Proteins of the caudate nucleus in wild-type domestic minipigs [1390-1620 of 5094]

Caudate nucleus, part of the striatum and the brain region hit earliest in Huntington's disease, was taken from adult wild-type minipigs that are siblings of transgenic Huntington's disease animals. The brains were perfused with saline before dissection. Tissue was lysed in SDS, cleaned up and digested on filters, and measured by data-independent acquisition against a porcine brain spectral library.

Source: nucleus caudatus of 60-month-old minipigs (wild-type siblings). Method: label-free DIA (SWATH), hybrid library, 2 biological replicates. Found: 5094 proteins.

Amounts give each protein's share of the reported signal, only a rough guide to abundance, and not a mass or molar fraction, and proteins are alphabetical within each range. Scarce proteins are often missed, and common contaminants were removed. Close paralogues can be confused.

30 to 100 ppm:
* A0A287A0X8, Methyltransferase type 11 domain-containing protein
* A0A8W4FI62, Uncharacterized protein
* ABCB8, Mitochondrial potassium channel ATP-binding subunit
* ABHD11, sn-1-specific diacylglycerol lipase ABHD11
* ABHD14B, Putative protein-lysine deacylase ABHD14B
* ABHD6, Monoacylglycerol lipase ABHD6
* ABI1, Abl interactor 1
* ACAD8, Isobutyryl-CoA dehydrogenase, mitochondrial
* ACAP2, Arf-GAP with coiled-coil, ANK repeat and PH domain-containing protein
* ACHE, Carboxylic ester hydrolase
* ACOT13, Acyl-coenzyme A thioesterase 13
* ACSS3, Acyl-CoA synthetase short-chain family member 3, mitochondrial
* ACTA1, Actin, alpha skeletal muscle
* ACTR10, Actin-related protein 10
* ACYP2, Acylphosphatase-2
* ADGRL1, Adhesion G protein-coupled receptor L1
* AFDN, Afadin
* AGPAT3, 1-acyl-sn-glycerol-3-phosphate acyltransferase gamma isoform X1
* AGRN, Agrin
* AIP, AH receptor-interacting protein
* AKR7A2, Aflatoxin B1 aldehyde reductase member 4
* ALAD, Delta-aminolevulinic acid dehydratase
* ALDH3B1, Aldehyde dehydrogenase
* ARMC6, Armadillo repeat-containing protein 6
* ARPC5, Actin-related protein 2/3 complex subunit 5
* ARRB1, Beta-arrestin-1
* ARSB, Arylsulfatase B
* ATP5PF, ATP synthase peripheral stalk subunit F6, mitochondrial
* ATP6V0C, V-type proton ATPase proteolipid subunit
* BAG6, Large proline-rich protein BAG6
* BCAS3, BCAS3 microtubule associated cell migration factor
* BCAT1, Branched-chain-amino-acid aminotransferase
* BCKDHA, 2-oxoisovalerate dehydrogenase subunit alpha
* BRSK1, BR serine/threonine kinase 1
* CACNA2D3, Calcium voltage-gated channel auxiliary subunit alpha2delta 3
* CAMK1D, calcium/calmodulin-dependent protein kinase
* CAMSAP3, Calmodulin regulated spectrin associated protein family member 3
* CAPS, Calcyphosin
* CARS1, Cysteine--tRNA ligase, cytoplasmic
* CASK, Peripheral plasma membrane protein CASK
* CCDC50, Coiled-coil domain containing 50
* CDC42BPB, Serine/threonine-protein kinase MRCK beta
* CEP170, Centrosomal protein of 170 kDa
* CIT, Citron Rho-interacting kinase
* CNOT1, CCR4-NOT transcription complex subunit 1
* COPB1, Coatomer subunit beta
* COPG2, Coatomer subunit gamma
* COPS5, COP9 signalosome complex subunit 5
* COPS6, COP9 signalosome complex subunit 6
* COPS8, COP9 signalosome complex subunit 8
* CRTAC1, Cartilage acidic protein 1
* CUL1, Cullin-1
* DECR1, 2,4-dienoyl-CoA reductase [(3E)-enoyl-CoA-producing], mitochondrial
* DHRS7B, Dehydrogenase/reductase SDR family member 7B
* DIP2C, Disco interacting C
* DLG3, Discs large MAGUK scaffold protein 3
* DNAJA4, DnaJ heat shock protein family (Hsp40) member A4
* DNAJB1, DnaJ heat shock protein family (Hsp40) member B1
* DNAJB2, DnaJ heat shock protein family (Hsp40) member B2
* DNAJC11, DnaJ homolog subfamily C member 11
* EEA1, Early endosome antigen 1
* EFHD2, EF-hand domain family member D2
* EFR3B, Protein EFR3 homolog B
* EIF3B, Eukaryotic translation initiation factor 3 subunit B
* EIF4G1, Eukaryotic translation initiation factor 4 gamma 1
* EIF4G2, Eukaryotic translation initiation factor 4 gamma 2
* ELAVL1, ELAV-like protein
* EML2, EMAP like 2
* ENSA, Alpha-endosulfine
* EXOC1, Exocyst complex component 1
* EXOC5, Exocyst complex component 5
* EXOC7, Exocyst complex component 7
* FAM120A, Family with sequence similarity 120 member A
* FAM162A, Protein FAM162A
* FECH, Ferrochelatase
* FGF1, Multifunctional fusion protein
* FKBP2, peptidylprolyl isomerase
* FOLH1B, glutamate carboxypeptidase II
* FUS, RNA-binding protein FUS
* GAD1, Glutamate decarboxylase 1
* GCA, Grancalcin
* GGT7, Glutathione hydrolase
* GNAI3, G protein subunit alpha i3
* GNB5, Guanine nucleotide-binding protein subunit beta-5
* GOLGA7, Golgin subfamily A member 7
* GPR37L1, G protein-coupled receptor 37 like 1
* GPSM1, G-protein-signaling modulator 1
* GRM2, Metabotropic glutamate receptor 2
* GUCY1A2, Guanylate cyclase soluble subunit alpha-2
* HDGF, Heparin binding growth factor
* HECTD4, HECT domain E3 ubiquitin protein ligase 4
* HGS, Hepatocyte growth factor-regulated tyrosine kinase substrate
* HNRNPA1, Heteroous nuclear ribonucleoprotein A1
* HNRNPA3, Heterogeneous nuclear ribonucleoprotein A3
* HNRNPDL, Heterogeneous nuclear ribonucleoprotein D-like
* HNRNPUL2, Heterogeneous nuclear ribonucleoprotein U-like protein 2
* HOOK3, Protein Hook homolog 3
* HSDL1, Inactive hydroxysteroid dehydrogenase-like protein 1
* IARS1, Isoleucine--tRNA ligase, cytoplasmic
* ISYNA1, Inositol-3-phosphate synthase 1
* ITPA, Inosine triphosphate pyrophosphatase
* ITSN1, Intersectin-1
* KHSRP, Far upstream element-binding protein 2
* KPNA3, Importin subunit alpha
* LARP1, La ribonucleoprotein 1, translational regulator
* LCP1, Lymphocyte cytosolic protein 1
* LIN7C, Protein lin-7 homolog
* LMNB1, Lamin-B1
* LOC100156325, Serpin domain-containing protein
* LOC100514912, Elongation factor 1-alpha
* LOC100624590, RNA helicase
* LRRC40, Leucine-rich repeat protein SHOC-2
* LRRC7, Leucine-rich repeat-containing protein 7
* MAP2K2, Dual specificity mitogen-activated protein kinase kinase 2
* MARK2, Serine/threonine-protein kinase MARK2
* MECR, Enoyl-[acyl-carrier-protein] reductase, mitochondrial
* MGST1, Microsomal glutathione S-transferase 1
* MMUT, Methylmalonyl-CoA mutase, mitochondrial
* MT-ND1, NADH-ubiquinone oxidoreductase chain 1
* MT-ND4, NADH-ubiquinone oxidoreductase chain 4
* MTAP, S-methyl-5'-thioadenosine phosphorylase
* MTX2, Metaxin-2
* MVP, Major vault protein
* MYADM, Myeloid associated differentiation marker
* NAA15, N-alpha-acetyltransferase 15, NatA auxiliary subunit
* NCALD, Neurocalcin-delta
* NDUFAB1, Acyl carrier protein
* NDUFB7, NADH dehydrogenase [ubiquinone] 1 beta subcomplex subunit 7
* NEDD4L, HECT-type E3 ubiquitin transferase
* NPLOC4, Nuclear protein localization protein 4 homolog
* NPTXR, Neuronal pentraxin receptor
* NUDT5, ADP-sugar pyrophosphatase
* OCRL, Inositol polyphosphate 5-phosphatase OCRL
* PAK3, Serine/threonine-protein kinase PAK 3
* PCYT2, Ethanolamine-phosphate cytidylyltransferase
* PDCD6, Programmed cell death protein 6
* PDK2, Protein-serine/threonine kinase
* PDLIM5, PDZ and LIM domain 5
* PDP1, [Pyruvate dehydrogenase [acetyl-transferring]]-phosphatase 1, mitochondrial
* PDPR, Pyruvate dehydrogenase phosphatase regulatory subunit, mitochondrial
* PDYN, Proenkephalin-B
* PGAP1, GPI inositol-deacylase
* PIP4K2B, 1-phosphatidylinositol-5-phosphate 4-kinase
* PITPNM2, Phosphatidylinositol transfer protein membrane associated 2
* PITRM1, Presequence protease, mitochondrial
* PLAA, Phospholipase A-2-activating protein
* PLLP, Plasmolipin
* PNPT1, Polyribonucleotide nucleotidyltransferase 1, mitochondrial
* POR, NADPH--cytochrome P450 reductase
* PPEF1, Serine/threonine-protein phosphatase
* PPM1F, Protein phosphatase 1F
* PPP1R21, Protein phosphatase 1 regulatory subunit 21
* PPP2R5C, Serine/threonine-protein phosphatase 2A 56 kDa regulatory subunit
* PRKACA, cAMP-dependent protein kinase catalytic subunit alpha
* PSMB2, Proteasome subunit beta
* PSMB4, Proteasome subunit beta
* PSMB7, Proteasome subunit beta type-7
* PSMD12, 26S proteasome non-ATPase regulatory subunit 12
* PSMD6, 26S proteasome non-ATPase regulatory subunit 6
* PSME1, Proteasome activator complex subunit 1
* PTMS, Parathymosin
* PTPN23, Tyrosine-protein phosphatase non-receptor type 23
* RAB12, Ras-related protein Rab-12
* RAB35, Ras-related protein Rab-35
* RAB5C, small monomeric GTPase
* RABEP1, Rab GTPase-binding effector protein 1
* RAD23A, UV excision repair protein RAD23
* RAPGEF2, Rap guanine nucleotide exchange factor 2
* RBP1, Retinol binding protein 1
* RETSAT, All-trans-retinol 13,14-reductase
* RGS14, Regulator of G-protein signaling 14
* RGS7, Regulator of G protein signaling 7
* RIMS1, Regulating synaptic membrane exocytosis 1
* RPL10, Large ribosomal subunit protein uL16
* RPL13A, Large ribosomal subunit protein uL13
* RPL26, Ribosomal protein L26
* RPL31, Large ribosomal subunit protein eL31
* RPS12, Small ribosomal subunit protein eS12
* RPS15A, Small ribosomal subunit protein uS8
* RPS5, Small ribosomal subunit protein uS7
* RPS6, 40S ribosomal protein S6
* RPS6KA2, Ribosomal protein S6 kinase
* RPS7, 40S ribosomal protein S7
* RTRAF, RNA transcription, translation and transport factor protein
* S100A6, Protein S100-A6
* SACM1L, Phosphatidylinositol-3-phosphatase SAC1
* SAR1B, Small COPII coat GTPase SAR1B
* SBDS, Ribosome maturation protein SBDS
* SCAI, Protein SCAI
* SEC14L2, SEC14 like lipid binding 2
* SEC24C, SEC24 homolog C, COPII coat complex component
* SGSM2, L-serine ammonia-lyase
* SH3BGRL2, SH3 domain-binding glutamic acid-rich-like protein
* SH3KBP1, SH3 domain-containing kinase-binding protein 1
* SIPA1L1, Signal induced proliferation associated 1 like 1
* SMS, Spermine synthase
* SNX12, Sorting nexin 12
* SNX27, Sorting nexin-27
* SPAG9, C-Jun-amino-terminal kinase-interacting protein 4
* SRC, Tyrosine-protein kinase
* SRGAP2, SLIT-ROBO Rho GTPase-activating protein 2
* SRSF1, Serine/arginine-rich splicing factor 1
* SRSF3, Serine/arginine-rich splicing factor 3
* STRN, Striatin
* STUB1, E3 ubiquitin-protein ligase CHIP
* STX7, Syntaxin-7
* STXBP5, Syntaxin-binding protein 5
* SUCLG2, Succinate--CoA ligase [GDP-forming] subunit beta, mitochondrial
* SYT7, Synaptotagmin-7
* TAX1BP1, Tax1 binding protein 1
* THNSL1, Threonine synthase-like 1
* TKTL2, transketolase
* TPM4, Tropomyosin alpha-4 chain
* TPRG1L, Tumor protein p63 regulated 1 like
* TRAPPC6B, Trafficking protein particle complex subunit 6B
* TRIM3, RING-type E3 ubiquitin transferase
* TTC7B, Tetratricopeptide repeat protein 7B
* UBE2D2, Ubiquitin-conjugating enzyme E2 D2
* UBE2K, Ubiquitin conjugating enzyme E2 K
* UBE2L3, E2 ubiquitin-conjugating enzyme
* UBE3C, Ubiquitin-protein ligase E3C
* UNC13A, Unc-13 homolog A
* UPF1, Regulator of nonsense transcripts 1
* VAC14, Protein VAC14 homolog
* VPS26A, VPS26, retromer complex component A
* VPS45, Vacuolar protein sorting-associated protein 45
* VPS50, VPS50 subunit of EARP/GARPII complex
* WDR13, WD repeat-containing protein 13
* WDR37, WD repeat-containing protein 37
* WNK1, Serine/threonine-protein kinase WNK1
* YES1, Tyrosine-protein kinase